**Large ribosomal subunit protein uL16 (rplP) in Staphylococcus aureus [Q2FW13]**

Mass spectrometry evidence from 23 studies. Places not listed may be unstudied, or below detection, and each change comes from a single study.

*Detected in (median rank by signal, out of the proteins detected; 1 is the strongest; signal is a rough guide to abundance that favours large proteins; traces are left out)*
  cultured cells | #160 of 1300 (21 studies, middle half 67 to 250)

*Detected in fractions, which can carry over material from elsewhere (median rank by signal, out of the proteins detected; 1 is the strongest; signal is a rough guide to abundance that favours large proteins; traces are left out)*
  cultured cells, cytoplasm | #180 of 730 (1 study)
  cultured cells, culture medium | #230 of 800 (1 study)

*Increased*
  pknB deletion vs wild type [Staphylococcus aureus cultures exposed to acidic DMEM]: 1.6× (n=4)
  monensin-resistant mutant 2 vs susceptible parent strain [Staphylococcus aureus USA300 JE2 strains grown in Mueller-Hinton broth]: 1.5× (n=2)
  monensin-resistant mutant 3 vs susceptible parent strain [Staphylococcus aureus USA300 JE2 strains grown in Mueller-Hinton broth]: 1.4× (n=2)
  monensin-resistant mutant 4 vs susceptible parent strain [Staphylococcus aureus USA300 JE2 strains grown in Mueller-Hinton broth]: 1.8× (n=2)
  growth in milk vs growth on bovine serum [Staphylococcus aureus JE2 (MRSA) cultures grown on agar]: 1.9× (n=5)

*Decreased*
  stationary phase vs exponential phase [Staphylococcus aureus NCTC8325 cultures in Mueller-Hinton broth]: 3× (n=4)
  cefazolin (16 µg/mL) vs untreated [Staphylococcus aureus USA300 JE2 cultures in BHI broth]: 1.9× (n=3)
  growth on bovine serum vs growth on BHI [Staphylococcus aureus JE2 (MRSA) cultures grown on agar]: 2× (n=5)